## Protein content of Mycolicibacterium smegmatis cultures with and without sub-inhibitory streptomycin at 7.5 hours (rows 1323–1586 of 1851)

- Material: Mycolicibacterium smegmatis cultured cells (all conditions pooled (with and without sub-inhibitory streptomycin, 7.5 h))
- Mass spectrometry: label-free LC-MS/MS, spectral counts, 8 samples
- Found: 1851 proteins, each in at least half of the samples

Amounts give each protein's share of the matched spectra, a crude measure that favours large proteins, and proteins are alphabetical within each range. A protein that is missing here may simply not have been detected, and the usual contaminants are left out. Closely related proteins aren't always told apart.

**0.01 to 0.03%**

| gene | description |
| --- | --- |
| ackA | Acetate kinase |
| acpS | Holo-[acyl-carrier-protein] synthase |
| acyP | Acylphosphatase |
| arcA | arginine deiminase |
| argB | Acetylglutamate kinase |
| aroG | Phospho-2-dehydro-3-deoxyheptonate aldolase AroG |
| cobO | cob(I)alamin adenosyltransferase |
| cobU | Cobinamide kinase / cobinamide phosphate guanyltransferase |
| cysD | sulfate adenylyltransferase, small subunit |
| egtC | Gamma-glutamyl-hercynylcysteine sulfoxide hydrolase |
| espG1 | ESX-1 secretion-associated protein EspG1 |
| fadD19 | Medium/long-chain-fatty-acid--CoA/3-oxocholest-4-en-26-oate--CoA ligase |
| fasR | HTH-type transcriptional activator FasR |
| fbiD | Phosphoenolpyruvate guanylyltransferase |
| glfT2 | Galactofuranosyltransferase GlfT2 |
| hisF | Imidazole glycerol phosphate synthase subunit HisF |
| hutH | histidine ammonia-lyase |
| mnmA | tRNA-specific 2-thiouridylase MnmA |
| MSMEG_0042 | TetR-family protein transcriptional regulator |
| MSMEG_0089 | chromosome condensation protein |
| MSMEG_0091 | putative transcriptional regulator |
| MSMEG_0093 | Putative S-adenosyl-L-methionine-dependent methyltransferase MSMEG_0093 |
| MSMEG_0179 | transcriptional regulator, GntR family protein |
| MSMEG_0231 | Thiamine-binding protein domain-containing protein |
| MSMEG_0272 | propanediol utilization protein PduA |
| MSMEG_0370 | Nuclease |
| MSMEG_0391 | Rmt3 protein |
| MSMEG_0399 | conserved domain protein |
| MSMEG_0435 | allophanate hydrolase subunit 2 |
| MSMEG_0436 | allophanate hydrolase subunit 1 |
| MSMEG_0505 | probable sugar ABC transporter, substrate-binding protein, putative |
| MSMEG_0580 | Acyl-CoA thioesterase |
| MSMEG_0593 | LUD domain-containing protein |
| MSMEG_0672 | GAF domain-containing protein |
| MSMEG_0679 | DUF7159 domain-containing protein |
| MSMEG_0833 | Fis family transcriptional regulator |
| MSMEG_0887 | Chorismate synthase |
| MSMEG_0909 | acyl-ACP thioesterase superfamily protein |
| MSMEG_0978 | Aminotransferase, class V superfamily protein |
| MSMEG_1055 | Hexapeptide transferase family protein |
| MSMEG_1097 | glycosyl transferase, group 2 family protein |
| MSMEG_1098 | acyl-CoA synthase |
| MSMEG_1475 | Luciferase-like domain-containing protein |
| MSMEG_1526 | probable cutinase |
| MSMEG_1629 | Uncharacterized protein |
| MSMEG_1803 | RsbW protein |
| MSMEG_1827 | Hydrolase, nudix family protein, putative |
| MSMEG_1870 | ADP-ribosyltransferse |
| MSMEG_1872 | WXG100 family type VII secretion target |
| MSMEG_1937 | molybdopterin biosynthesis protein MoeB |
| MSMEG_1954 | ABC1 family protein |
| MSMEG_1958 | PDZ domain family protein |
| MSMEG_2132 | acyl carrier protein Acp |
| MSMEG_2163 | aldehyde dehydrogenase |
| MSMEG_2369 | LppZ protein |
| MSMEG_2417 | Metal-binding protein, possibly nucleic-acid binding protein |
| MSMEG_2431 | amidohydrolase 3 |
| MSMEG_2487 | 4-aminobutyrate aminotransferase |
| MSMEG_2500 | Uncharacterized protein |
| MSMEG_2506 | carboxyvinyl-carboxyphosphonate phosphorylmutase |
| MSMEG_2595 | gamma-glutamylisopropylamide synthetase |
| MSMEG_2597 | aldehyde dehydrogenase |
| MSMEG_2623 | Tat (twin-arginine translocation) pathway signal sequence domain protein |
| MSMEG_2667 | HpcH/HpaI aldolase/citrate lyase family protein, putative |
| MSMEG_2897 | CASTOR ACT domain-containing protein |
| MSMEG_2924 | permease binding-protein component |
| MSMEG_2932 | HIT family protein hydrolase |
| MSMEG_2942 | glyoxalase/bleomycin resistance protein/dioxygenase superfamily protein |
| MSMEG_3142 | HTH-type transcriptional repressor AcnR |
| MSMEG_3160 | LAO/AO transport system ATPase |
| MSMEG_3244 | Uncharacterized protein |
| MSMEG_3278 | DUF385 domain-containing protein |
| MSMEG_3319 | repressor protein |
| MSMEG_3324 | Uncharacterized protein |
| MSMEG_3357 | metal-dependent phosphohydrolase, HD subdomain |
| MSMEG_3426 | short chain dehydrogenase |
| MSMEG_3435 | ParD-like antitoxin of type II toxin-antitoxin system |
| MSMEG_3514 | Uncharacterized protein |
| MSMEG_3678 | Uncharacterized protein |
| MSMEG_3848 | para-nitrobenzyl esterase |
| MSMEG_3904 | LppK protein |
| MSMEG_3908 | Thioesterase |
| MSMEG_4042 | transcriptional regulator, GntR family protein |
| MSMEG_4083 | putative monooxygenase |
| MSMEG_4126 | Hydrolase, isochorismatase family protein |
| MSMEG_4162 | Dihydrodipicolinate synthase family protein |
| MSMEG_4165 | [NAD+] benzaldehyde dehydrogenase |
| MSMEG_4188 | short chain dehydrogenase |
| MSMEG_4261 | ubiquinol-cytochrome c reductase cytochrome c subunit |
| MSMEG_4489 | Uncharacterized protein |
| MSMEG_4538 | cysteine desulphurase, SufS |
| MSMEG_4650 | putative oxidoreductase YisS |
| MSMEG_4662 | deoxyribose-phosphate aldolase superfamily protein |
| MSMEG_4717 | Carboxyl transferase domain protein |
| MSMEG_4834 | L-carnitine dehydratase/bile acid-inducible protein F |
| MSMEG_5018 | Adenylate and Guanylate cyclase catalytic domain protein |
| MSMEG_5054 | ABC transporter, quaternary amine uptake transporter (QAT) family protein, substrate-binding protein |
| MSMEG_5057 | Suppressor of fused-like domain-containing protein |
| MSMEG_5065 | Mg/Co/Ni transporter MgtE |
| MSMEG_5101 | ESX-1 secretion-associated protein |
| MSMEG_5126 | FO synthase |
| MSMEG_5388 | Transposase |
| MSMEG_5452 | DUF5642 domain-containing protein |
| MSMEG_5554 | antar domain protein |
| MSMEG_5568 | clavaldehyde dehydrogenase |
| MSMEG_5571 | ABC transporter ATP-binding protein |
| MSMEG_5593 | pyruvate dehydrogenase |
| MSMEG_5671 | YbaK/prolyl-tRNA synthetase associated region |
| MSMEG_5690 | Cyclase/dehydrase |
| MSMEG_5728 | polysaccharide deacetylase family protein |
| MSMEG_5750 | Uncharacterized protein |
| MSMEG_5766 | DUF732 domain-containing protein |
| MSMEG_5784 | transcriptional regulatory protein |
| MSMEG_5922 | lipid-transfer protein |
| MSMEG_6001 | enoyl-CoA hydratase |
| MSMEG_6038 | pigment production hydroxylase |
| MSMEG_6049 | secreted protein |
| MSMEG_6092 | Lsr2 protein |
| MSMEG_6095 | D-amino acid deaminase |
| MSMEG_6098 | chalcone/stilbene synthase family protein |
| MSMEG_6099 | probable conserved transmembrane protein rich in alanine |
| MSMEG_6150 | 4-carboxymuconolactone decarboxylase |
| MSMEG_6201 | Transglycosylase |
| MSMEG_6243 | response regulator receiver domain protein |
| MSMEG_6277 | cobyric acid synthase |
| MSMEG_6278 | metallo-beta-lactamase superfamily protein, putative |
| MSMEG_6380 | WXG100 family type VII secretion target |
| MSMEG_6395 | DUF732 domain-containing protein |
| MSMEG_6720 | epoxide hydrolase |
| MSMEG_6751 | Uncharacterized protein |
| MSMEG_6761 | glycerol-3-phosphate dehydrogenase 2 |
| MSMEG_6903 | transcriptional regulator, PadR family protein |
| MSMEG_6919 | proline-rich 28 kDa antigen |
| MSMEG_6939 | Soj family protein |
| murA | UDP-N-acetylglucosamine 1-carboxyvinyltransferase |
| nadD | Probable nicotinate-nucleotide adenylyltransferase |
| nrdR | Transcriptional repressor NrdR |
| nusA | transcription termination factor NusA |
| ppc | Phosphoenolpyruvate carboxylase |
| purT | Formate-dependent phosphoribosylglycinamide formyltransferase |
| rpmE | Large ribosomal subunit protein bL31 |
| secD | protein-export membrane protein SecD |
| tesB | acyl-CoA thioesterase II |
| thrB | Homoserine kinase |
| topoM | Topoisomerase subunit TopoM |
| treZ | malto-oligosyltrehalose trehalohydrolase |
| uvrB | excinuclease ABC, B subunit |

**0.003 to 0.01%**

| gene | name |
| --- | --- |
| aac | Aminoglycoside 2'-N-acetyltransferase |
| ald | Alanine dehydrogenase |
| dthD | D-threitol dehydrogenase |
| folE | GTP cyclohydrolase I |
| ftsE | cell division ATP-binding protein FtsE |
| hypC | hydrogenase assembly chaperone HypC/HupF |
| ksdD | 3-oxosteroid 1-dehydrogenase |
| mfd | transcription-repair coupling factor |
| mraZ | Transcriptional regulator MraZ |
| MSMEG_0085 | PTS system, Fru family protein, IIABC components |
| MSMEG_0180 | putative HTH-type transcriptional regulator |
| MSMEG_0247 | secreted peptidase |
| MSMEG_0268 | transcriptional regulator, GntR family protein |
| MSMEG_0362 | amidohydrolase 2 |
| MSMEG_0480 | transcriptional regulator, GntR family protein |
| MSMEG_0491 | transcriptional regulator, LacI family protein |
| MSMEG_0740 | glycosyl hydrolase family protein 76 |
| MSMEG_0779 | short-chain dehydrogenase/reductase SDR |
| MSMEG_0821 | glutamyl-tRNA(Gln) amidotransferase subunit A |
| MSMEG_0889 | succinic semialdehyde dehydrogenase |
| MSMEG_0964 | pyridoxamine 5'-phosphate oxidase family protein |
| MSMEG_1015 | Transcriptional regulator, TetR family protein |
| MSMEG_1077 | Cell entry (Mce) related family protein |
| MSMEG_1174 | cadmium inducible protein cadi |
| MSMEG_1200 | serine/threonine-protein kinase PknD |
| MSMEG_1317 | transcriptional regulator |
| MSMEG_1350 | cyclopropane-fatty-acyl-phospholipid synthase 1 |
| MSMEG_1353 | ABC1 family protein |
| MSMEG_1516 | thioredoxin reductase |
| MSMEG_1573 | carbohydrate kinase family protein |
| MSMEG_1621 | pyrimidine-specific ribonucleoside hydrolase RihA |
| MSMEG_1639 | Uncharacterized protein |
| MSMEG_1739 | enoyl-CoA hydratase/isomerase family protein |
| MSMEG_1771 | Methylase, putative |
| MSMEG_1773 | Iron-containing redox enzyme family protein |
| MSMEG_1834 | phosphomannomutase/phosphoglucomutase |
| MSMEG_1917 | Biotinylated protein TB7.3 homolog |
| MSMEG_1919 | Transcription factor WhiB |
| MSMEG_1927 | cobyrinic Acid a,c-diamide synthase |
| MSMEG_2197 | FAD-dependent oxidoreductase 2 FAD binding domain-containing protein |
| MSMEG_2357 | cysteine desulfurase |
| MSMEG_2467 | Transketolase, central region |
| MSMEG_2687 | carveol dehydrogenase |
| MSMEG_2820 | Uncharacterized protein |
| MSMEG_2826 | PIN like domain-containing protein |
| MSMEG_2868 | transcriptional regulator, PadR family protein |
| MSMEG_2999 | conserved protein |
| MSMEG_3094 | Oxidoreductase, zinc-binding dehydrogenase family protein |
| MSMEG_3119 | ABC transporter, ATP-binding subunit |
| MSMEG_3170 | conserved domain protein |
| MSMEG_3281 | spermidine/putrescine ABC transporter ATP-binding subunit |
| MSMEG_3304 | succinate semialdehyde dehydrogenase |
| MSMEG_3335 | transcriptional regulator, IclR family protein, putative |
| MSMEG_3336 | Hydrolase |
| MSMEG_3347 | nitrilase/cyanide hydratase and apolipoprotein N-acyltransferase |
| MSMEG_3482 | Intersectin-EH binding protein Ibp1 |
| MSMEG_3576 | alpha-amylase 3 |
| MSMEG_3783 | acyl-CoA dehydrogenase |
| MSMEG_3807 | TetR-type regulator |
| MSMEG_3880 | nitrilase/cyanide hydratase and apolipoprotein N-acyltransferase |
| MSMEG_3982 | acyl-CoA dehydrogenase |
| MSMEG_4014 | N-carbamoyl-L-amino acid amidohydrolase |
| MSMEG_4187 | Cell envelope protein |
| MSMEG_4214 | glutamine amidotransferase |
| MSMEG_4249 | Uncharacterized protein |
| MSMEG_4287 | integral membrane protein |
| MSMEG_4305 | phosphoglycerate mutase |
| MSMEG_4309 | Low molecular weight protein-tyrosine-phosphatase |
| MSMEG_4349 | Conserved hypothetical proline rich protein |
| MSMEG_4487 | ferric uptake regulation protein |
| MSMEG_4644 | molybdopterin-guanine dinucleotide biosynthesis protein A |
| MSMEG_4752 | DUF3618 domain-containing protein |
| MSMEG_4973 | glyoxalase/bleomycin resistance protein/dioxygenase |
| MSMEG_4974 | rrf2 family protein (putative transcriptional regulator) |
| MSMEG_5048 | EcsC protein family protein |
| MSMEG_5209 | Hydrolase, alpha/beta fold family protein |
| MSMEG_5217 | Uncharacterized protein |
| MSMEG_5281 | LpqV protein |
| MSMEG_5319 | alkylhydroperoxidase AhpD core |
| MSMEG_5430 | retinol dehydrogenase 13 |
| MSMEG_5505 | DUF1707 domain-containing protein |
| MSMEG_5509 | Metallo-beta-lactamase domain-containing protein |
| MSMEG_5545 | formamidopyrimidine-DNA glycosylase |
| MSMEG_5615 | DUF985 domain-containing protein |
| MSMEG_5752 | Knr4/Smi1-like domain-containing protein |
| MSMEG_5907 | acyl-CoA dehydrogenase |
| MSMEG_5923 | acetyl-CoA acetyltransferase |
| MSMEG_5988 | Uncharacterized protein |
| MSMEG_5996 | acetyl-CoA acetyltransferase |
| MSMEG_6002 | coenzyme A transferase, subunit A |
| MSMEG_6109 | LpqG protein |
| MSMEG_6182 | Transmembrane protein |
| MSMEG_6195 | ion-transporting ATPase |
| MSMEG_6265 | transcriptional regulator |
| MSMEG_6338 | phosphoglycerate mutase family protein, putative |
| MSMEG_6381 | DUF1023 domain-containing protein |
| MSMEG_6416 | phosphoglycerate mutase family protein |
| MSMEG_6481 | Prenyltransferase |
| MSMEG_6482 | secreted protein |
| MSMEG_6486 | Oxidoreductase, FAD/FMN-binding |
| MSMEG_6601 | Protein kinase |
| MSMEG_6842 | 2,2-dialkylglycine decarboxylase |
| MSMEG_6886 | transcriptional regulator |
| MSMEG_6892 | replicative DNA helicase |
| MSMEG_6929 | integral membrane protein MviN, putative |
| murD | UDP-N-acetylmuramoylalanine--D-glutamate ligase |
| mutT1 | 8-oxo-(d)GTP phosphatase |
| pcaG | protocatechuate 3,4-dioxygenase, alpha subunit |
| pheA | Prephenate dehydratase |
| ponA1 | Penicillin-binding protein 1A |
| purM | phosphoribosylformylglycinamidine cyclo-ligase |
| recR | Recombination protein RecR |
| rpmF | Large ribosomal subunit protein bL32 |
| tatB | Sec-independent protein translocase protein TatB |
| trpD | Anthranilate phosphoribosyltransferase |
| xth | exodeoxyribonuclease III |
| ybaK | YbaK/ebsC protein |